# Fjoh_3514 (Outermembrane protein) in Flavobacterium johnsoniae

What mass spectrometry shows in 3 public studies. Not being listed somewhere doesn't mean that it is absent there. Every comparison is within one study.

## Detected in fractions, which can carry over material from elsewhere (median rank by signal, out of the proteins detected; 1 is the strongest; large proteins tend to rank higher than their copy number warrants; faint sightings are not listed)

• cultured cells, outer membrane: no. 58 of 1800 (1 study)
• cultured cells, membranes: no. 110 of 1700 (2 studies, 58 to 170)
• cultured cells, soluble fraction: no. 240 of 2400 (1 study)
• cultured cells, culture medium: no. 250 of 1200 (1 study)

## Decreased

• BamA depletion (aTC removed 6 h) vs BamA induced (with aTC), in membranes of Flavobacterium johnsoniae UW101 bamA depletion strain grown in CYE medium: 6.6x (n=3)